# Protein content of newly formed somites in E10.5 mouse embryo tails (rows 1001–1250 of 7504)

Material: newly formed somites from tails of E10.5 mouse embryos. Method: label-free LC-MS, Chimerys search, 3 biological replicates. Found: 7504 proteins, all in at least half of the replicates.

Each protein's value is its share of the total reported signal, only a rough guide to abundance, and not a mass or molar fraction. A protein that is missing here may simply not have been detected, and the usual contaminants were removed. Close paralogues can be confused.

1001. Zinc finger CCCH domain-containing protein 15 (Zc3h15)  0.016%
1002. Putative uncharacterized protein (Rfc4)  0.016%
1003. Polyadenylate-binding protein 2 (Pabpn1)  0.016%
1004. Palladin (Palld)  0.016%
1005. Ubiquitin conjugation factor E4 B (Ube4b)  0.016%
1006. Cleavage and polyadenylation-specificity factor subunit 6 (Cpsf6)  0.016%
1007. Eukaryotic translation initiation factor 5A-2 (Eif5a2)  0.016%
1008. Aminopeptidase B (Rnpep)  0.016%
1009. High mobility group protein HMGI-C (Hmga2)  0.016%
1010. Prolyl 3-hydroxylase 1 (P3h1)  0.016%
1011. Putative hydrolase DDAH2 (Ddah2)  0.016%
1012. Large proline-rich protein BAG6 (Bag6)  0.016%
1013. LIM domain and actin-binding protein 1 (Lima1)  0.016%
1014. Delta(14)-sterol reductase LBR (Lbr)  0.016%
1015. Ubiquitin carboxyl-terminal hydrolase 10 (Usp10)  0.016%
1016. NADH-cytochrome b5 reductase 3 (Cyb5r3)  0.016%
1017. Ubiquilin-2 (Ubqln2)  0.016%
1018. 26S proteasome non-ATPase regulatory subunit 5 (Psmd5)  0.016%
1019. Putative uncharacterized protein (Snx1)  0.016%
1020. Putative uncharacterized protein (Eif4e)  0.016%
1021. Replication factor C subunit 2 (Rfc2)  0.015%
1022. Nuclear pore complex protein Nup107 (Nup107)  0.015%
1023. Endoribonuclease Dicer (Dicer1)  0.015%
1024. Mesencephalic astrocyte-derived neurotrophic factor (Manf)  0.015%
1025. Clustered mitochondria protein homolog (Cluh)  0.015%
1026. Pescadillo homolog (Pes1)  0.015%
1027. RNA-binding protein 8A (Rbm8a)  0.015%
1028. Endoplasmic reticulum resident protein 44 (Erp44)  0.015%
1029. Eukaryotic translation initiation factor 3 subunit J-B (Eif3j2)  0.015%
1030. Guanine nucleotide-binding protein-like 3 (Gnl3)  0.015%
1031. Sister chromatid cohesion protein PDS5 homolog A (Pds5a)  0.015%
1032. MCG7614, isoform CRA_c (Srsf5)  0.015%
1033. Serine/arginine-rich splicing factor 9 (Srsf9)  0.015%
1034. Protein phosphatase 1 regulatory subunit 7 (Ppp1r7)  0.015%
1035. Putative uncharacterized protein (Srsf10)  0.015%
1036. Putative uncharacterized protein (Sgta)  0.015%
1037. Apolipoprotein B-100 (Apob)  0.015%
1038. Dynactin 2 (Dctn2)  0.015%
1039. WD repeat-containing protein 43 (Wdr43)  0.015%
1040. Mago nashi protein (Magohb)  0.015%
1041. Bromodomain-containing protein 4 (Brd4)  0.015%
1042. RNA helicase (Ddx18)  0.015%
1043. Huntingtin-interacting protein 1 (Hip1)  0.015%
1044. Protein phosphatase 1G (Ppm1g)  0.015%
1045. Importin subunit alpha-4 (Kpna3)  0.015%
1046. RAB2, member RAS oncogene family (Rab2a)  0.015%
1047. Centrosomal protein of 131 kDa (Cep131)  0.015%
1048. Sal-like protein 4 (Sall4)  0.015%
1049. ATP synthase peripheral stalk subunit F6, mitochondrial (Atp5pf)  0.015%
1050. Putative uncharacterized protein (Rbp1)  0.015%
1051. Dihydrofolate reductase (Dhfr)  0.015%
1052. Glutathione S-transferase A4 (Gsta4)  0.015%
1053. MKIAA4106 protein (Cul2)  0.015%
1054. Eukaryotic translation initiation factor 3 subunit K (Eif3k)  0.015%
1055. Importin-11 (Ipo11)  0.015%
1056. Probable helicase with zinc finger domain (Helz)  0.015%
1057. Agrin (Agrn)  0.015%
1058. Succinate--CoA ligase [GDP-forming] subunit beta, mitochondrial (Suclg2)  0.015%
1059. Tyrosine-protein kinase Fyn (Fyn)  0.015%
1060. Heat shock 70 kDa protein 14 (Hspa14)  0.015%
1061. Dual specificity mitogen-activated protein kinase kinase 2 (Map2k2)  0.015%
1062. La-related protein 1 (Larp1)  0.015%
1063. Fermitin family homolog 2 (Fermt2)  0.015%
1064. Serine/threonine-protein phosphatase 4 regulatory subunit 3A (Ppp4r3a)  0.015%
1065. Protein 4.1 (Epb41)  0.015%
1066. Nischarin (Nisch)  0.015%
1067. Casein kinase II subunit beta (Csnk2b)  0.015%
1068. Vesicle-associated membrane protein-associated protein A (Vapa)  0.015%
1069. Vesicle-fusing ATPase (Nsf)  0.015%
1070. Capping protein (Actin filament) muscle Z-line, alpha 2, isoform CRA_c (Capza2)  0.014%
1071. N-acetyltransferase ARD1 homolog (S. cerevisiae), isoform CRA_e (Naa10)  0.014%
1072. Mini-chromosome maintenance complex-binding protein (Mcmbp)  0.014%
1073. Nck-associated protein 1 (Nckap1)  0.014%
1074. Clathrin light chain (Clta)  0.014%
1075. Histone deacetylase complex subunit SAP18 (Sap18b)  0.014%
1076. Ras-related protein Rab-15 (Rab15)  0.014%
1077. Vacuolar protein sorting-associated protein 29 (Vps29)  0.014%
1078. Putative uncharacterized protein (Ddx39a)  0.014%
1079. RNA helicase aquarius (Aqr)  0.014%
1080. GrpE protein homolog (Grpel1)  0.014%
1081. Putative uncharacterized protein (P4ha1)  0.014%
1082. SWI/SNF-related matrix-associated actin-dependent regulator of chromatin subfamily E member 1 (Smarce1)  0.014%
1083. Pyrroline-5-carboxylate reductase (Pycr2)  0.014%
1084. Fibulin-1 (Fbln1)  0.014%
1085. Putative uncharacterized protein (Sec23b)  0.014%
1086. Probable ATP-dependent RNA helicase DDX27 (Ddx27)  0.014%
1087. Protein phosphatase 1 regulatory subunit 12A (Ppp1r12a)  0.014%
1088. Dihydropyrimidinase-related protein 3 (Dpysl3)  0.014%
1089. Putative uncharacterized protein (Rab5c)  0.014%
1090. Lymphocyte-specific helicase (Hells)  0.014%
1091. Alpha-soluble NSF attachment protein (Napa)  0.014%
1092. Protein polybromo-1 (Pbrm1)  0.014%
1093. Pericentriolar material 1 (Pcm1)  0.014%
1094. ADP-sugar pyrophosphatase (Nudt5)  0.014%
1095. Copper chaperone for superoxide dismutase (Ccs)  0.014%
1096. Protein canopy homolog 2 (Cnpy2)  0.014%
1097. Luc7-like protein 3 (Luc7l3)  0.014%
1098. MKI67 FHA domain-interacting nucleolar phosphoprotein (Nifk)  0.014%
1099. YLP motif-containing protein 1 (Ylpm1)  0.014%
1100. NADH dehydrogenase [ubiquinone] iron-sulfur protein 2, mitochondrial (Ndufs2)  0.014%
1101. Heterogeneous nuclear ribonucleoprotein U-like protein 1 (Hnrnpul1)  0.014%
1102. Rps6ka1 protein (Rps6ka1)  0.014%
1103. LSM4 homolog, U6 small nuclear RNA associated (S. cerevisiae), isoform CRA_b (Lsm4)  0.014%
1104. Acylamino-acid-releasing enzyme (Apeh)  0.014%
1105. Sorting nexin-2 (Snx2)  0.014%
1106. Apoptosis-inducing factor 1, mitochondrial (Aifm1)  0.014%
1107. Eukaryotic translation initiation factor 4 gamma 3 (Eif4g3)  0.014%
1108. Delta-aminolevulinic acid dehydratase (Alad)  0.014%
1109. Alpha-aminoadipic semialdehyde dehydrogenase (Aldh7a1)  0.014%
1110. Glycylpeptide N-tetradecanoyltransferase 1 (Nmt1)  0.014%
1111. Actin-related protein 2/3 complex subunit 4 (Arpc4)  0.014%
1112. Kinesin-like protein KIF11 (Kif11)  0.014%
1113. Putative uncharacterized protein (Ube2l3)  0.014%
1114. Protein FAM98B (Fam98b)  0.014%
1115. Protein O-GlcNAcase (Oga)  0.014%
1116. Ribonucleoprotein PTB-binding 1 (Raver1)  0.013%
1117. Adapter Sh3bgrl (Sh3bgrl)  0.013%
1118. Ankyrin repeat domain-containing protein 17 (Ankrd17)  0.013%
1119. RNA-binding protein Musashi homolog 1 (Msi1)  0.013%
1120. Putative uncharacterized protein (Wdr6)  0.013%
1121. Cytochrome c oxidase subunit 6C (Cox6c)  0.013%
1122. Ubiquilin-4 (Ubqln4)  0.013%
1123. Nicotinamide phosphoribosyltransferase (Nampt)  0.013%
1124. Cytochrome b-c1 complex subunit Rieske, mitochondrial (Uqcrfs1)  0.013%
1125. Protein RRP5 homolog (Pdcd11)  0.013%
1126. Signal transducer and activator of transcription 3 (Stat3)  0.013%
1127. Ferritin (Ftl1)  0.013%
1128. Signal recognition particle subunit SRP54 (Srp54)  0.013%
1129. Ribosomal RNA processing protein 1 homolog B (Rrp1b)  0.013%
1130. Putative uncharacterized protein (Mogs)  0.013%
1131. Na(+)/H(+) exchange regulatory cofactor NHE-RF1 (Nherf1)  0.013%
1132. Nuclear pore complex protein Nup214 (Nup214)  0.013%
1133. NEDD8-conjugating enzyme Ubc12 (Ube2m)  0.013%
1134. Histone-lysine N-methyltransferase EHMT1 (Ehmt1)  0.013%
1135. Small nuclear ribonucleoprotein G (Snrpg)  0.013%
1136. RNA-binding protein with serine-rich domain 1 (Rnps1)  0.013%
1137. Putative uncharacterized protein (Grb2)  0.013%
1138. Putative uncharacterized protein (Papola)  0.013%
1139. Transcriptional repressor p66-beta (Gatad2b)  0.013%
1140. Nuclear pore complex protein Nup50 (Nup50)  0.013%
1141. Putative uncharacterized protein (Psmd4)  0.013%
1142. Creatine kinase B-type (Ckb)  0.013%
1143. Arginine and glutamate-rich protein 1 (Arglu1)  0.013%
1144. Putative uncharacterized protein (Sh3gl1)  0.013%
1145. Kinesin light chain 1 (Klc1)  0.013%
1146. AT-rich interactive domain-containing protein 3B (Arid3b)  0.013%
1147. Developmentally-regulated GTP-binding protein 2 (Drg2)  0.013%
1148. AP-3 complex subunit beta-1 (Ap3b1)  0.013%
1149. Pre-mRNA-processing factor 40 homolog A (Prpf40a)  0.013%
1150. Scaffold protein ILK (Ilk)  0.013%
1151. Tyrosine-protein phosphatase non-receptor type 11 (Ptpn11)  0.013%
1152. Chromobox protein homolog 1 (Cbx1)  0.013%
1153. Condensin complex subunit 2 (Ncaph)  0.013%
1154. Sorting nexin-6 (Snx6)  0.013%
1155. mRNA export factor (Rae1)  0.013%
1156. Protein lin-28 homolog A (Lin28a)  0.013%
1157. Deoxynucleoside triphosphate triphosphohydrolase SAMHD1 (Samhd1)  0.013%
1158. N-alpha-acetyltransferase 25, NatB auxiliary subunit (Naa25)  0.013%
1159. Acyl carrier protein (Ndufab1)  0.012%
1160. ATP synthase F(0) complex subunit e, mitochondrial (Atp5me)  0.012%
1161. Coiled-coil domain-containing protein 43 (Ccdc43)  0.012%
1162. Adducin 1 (Alpha) (Add1)  0.012%
1163. Programmed cell death protein 5 (Pdcd5)  0.012%
1164. Transcriptional regulator ATRX (Atrx)  0.012%
1165. Keratin, type I cytoskeletal 18 (Krt18)  0.012%
1166. Cleavage stimulation factor subunit 1 (Cstf1)  0.012%
1167. Putative uncharacterized protein (Vps4b)  0.012%
1168. Glutamine--fructose-6-phosphate aminotransferase [isomerizing] 1 (Gfpt1)  0.012%
1169. Sideroflexin-1 (Sfxn1)  0.012%
1170. Protein transport protein Sec61 subunit alpha isoform 1 (Sec61a1)  0.012%
1171. Splicing factor 3A subunit 2 (Sf3a2)  0.012%
1172. 1-phosphatidylinositol 4,5-bisphosphate phosphodiesterase gamma-1 (Plcg1)  0.012%
1173. Putative uncharacterized protein (Gnb1)  0.012%
1174. Glutathione peroxidase 1 (Gpx1)  0.012%
1175. Lysine-specific demethylase 3B (Kdm3b)  0.012%
1176. Protein ELYS (Ahctf1)  0.012%
1177. Putative uncharacterized protein (Ik)  0.012%
1178. ATP-dependent RNA helicase DHX29 (Dhx29)  0.012%
1179. Glia maturation factor beta (Gmfb)  0.012%
1180. Ubiquitin carboxyl-terminal hydrolase isozyme L5 (Uchl5)  0.012%
1181. ATPase family AAA domain-containing protein 3A (Atad3a)  0.012%
1182. Nuclear pore complex protein Nup85 (Nup85)  0.012%
1183. Transportin-3 (Tnpo3)  0.012%
1184. Brain acid soluble protein 1 (Basp1)  0.012%
1185. Prefoldin subunit 2 (Pfdn2)  0.012%
1186. Peptidase D (Pepd)  0.012%
1187. High mobility group protein HMG-I/HMG-Y (Hmga1)  0.012%
1188. Aminoacyl tRNA synthase complex-interacting multifunctional protein 2 (Aimp2)  0.012%
1189. Desmoplakin (Dsp)  0.012%
1190. Very-long-chain 3-oxoacyl-CoA reductase (Hsd17b12)  0.012%
1191. Nuclear pore complex protein Nup153 (Nup153)  0.012%
1192. Inositol monophosphatase 1 (Impa1)  0.012%
1193. Platelet-activating factor acetylhydrolase IB subunit alpha2 (Pafah1b2)  0.012%
1194. Nucleoporin NUP188 (Nup188)  0.012%
1195. Cullin 5 (Cul5)  0.012%
1196. Stomatin-like protein 2, mitochondrial (Stoml2)  0.012%
1197. Methylosome protein WDR77 (Wdr77)  0.012%
1198. Cytochrome c oxidase subunit 6B1 (Cox6b1)  0.012%
1199. Methionine aminopeptidase 1 (Metap1)  0.012%
1200. PHD finger protein 6 (Phf6)  0.012%
1201. MKIAA0112 protein (Rrs1)  0.012%
1202. Serine/threonine-protein phosphatase 5 (Ppp5c)  0.012%
1203. Ubiquitin carboxyl-terminal hydrolase isozyme L1 (Uchl1)  0.012%
1204. ATP-binding cassette sub-family F member 1 (Abcf1)  0.012%
1205. Cytoplasmic dynein 1 intermediate chain 2 (Dync1i2)  0.012%
1206. Nuclear valosin-containing protein-like (Nvl)  0.012%
1207. ATP synthase F(0) complex subunit f, mitochondrial (Atp5mf)  0.012%
1208. Succinate-CoA ligase subunit beta (Sucla2)  0.012%
1209. Constitutive coactivator of PPAR-gamma-like protein 1 (FAM120A)  0.012%
1210. Epidermal growth factor receptor substrate 15-like 1 (Eps15l1)  0.012%
1211. Putative uncharacterized protein (Rcn2)  0.012%
1212. GTPase-activating protein and VPS9 domain-containing protein 1 (Gapvd1)  0.012%
1213. Nucleolysin TIAR (Tial1)  0.012%
1214. THO complex subunit 1 (Thoc1)  0.012%
1215. Retinal dehydrogenase 2 (Aldh1a2)  0.012%
1216. Serine/threonine-protein phosphatase 2A activator (Ptpa)  0.012%
1217. Replication protein A2 (Rpa2)  0.012%
1218. Tight junction protein 2 (Tjp2)  0.012%
1219. Superkiller complex protein 8 (Skic8)  0.012%
1220. Crk-like protein (Crkl)  0.012%
1221. ADP-ribosylation factor 5 (Arf5)  0.012%
1222. DnaJ homolog subfamily C member 2 (Dnajc2)  0.012%
1223. Terminal uridylyltransferase 4 (Tut4)  0.012%
1224. Nucleolar protein 16 (Nop16)  0.012%
1225. Perilipin-3 (Plin3)  0.012%
1226. Ribosomal biogenesis protein LAS1L (Las1l)  0.012%
1227. WD repeat-containing protein 18 (Wdr18)  0.012%
1228. Scaffold attachment factor B1 (Safb)  0.012%
1229. Cyclin-dependent kinase 2 (Cdk2)  0.012%
1230. (E3-independent) E2 ubiquitin-conjugating enzyme UBE2O (Ube2o)  0.012%
1231. MKIAA0536 protein (Prpf4b)  0.012%
1232. Scaffold attachment factor B2 (Safb2)  0.012%
1233. MKIAA1649 protein (Poldip3)  0.012%
1234. Translin-associated protein X (Tsnax)  0.012%
1235. Putative uncharacterized protein (Rfc5)  0.012%
1236. ATP synthase F(0) complex subunit g, mitochondrial (Atp5mg)  0.012%
1237. Serine/threonine-protein kinase OSR1 (Oxsr1)  0.012%
1238. Small ribosomal subunit protein eS27-like (Rps27l)  0.012%
1239. ATPase GET3 (Get3)  0.012%
1240. E3 ubiquitin-protein ligase UBR5 (Ubr5)  0.011%
1241. Echinoderm microtubule-associated protein-like 4 (Eml4)  0.011%
1242. Myotrophin (Mtpn)  0.011%
1243. Zinc finger protein 326 (Zfp326)  0.011%
1244. Heterogeneous nuclear ribonucleoprotein H3 (Hnrnph3)  0.011%
1245. Peripheral plasma membrane protein CASK (Cask)  0.011%
1246. Peptidylprolyl isomerase (Fkbp5)  0.011%
1247. SAPS domain family, member 3, isoform CRA_c (Ppp6r3)  0.011%
1248. Coatomer subunit gamma-2 (Copg2)  0.011%
1249. KH domain-containing RNA-binding protein QKI (Qki)  0.011%
1250. Thioredoxin domain-containing protein 12 (Txndc12)  0.011%